## HexCer 34:0;O3

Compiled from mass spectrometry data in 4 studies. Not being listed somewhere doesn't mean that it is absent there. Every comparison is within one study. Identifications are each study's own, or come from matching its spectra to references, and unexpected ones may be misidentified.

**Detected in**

  MIA PaCa-2 cells (Homo sapiens) | 1 study
  RCC4 cells (Homo sapiens) | 1 study
  feces (Mus musculus) | 1 study
  liver (Mus musculus) | 1 study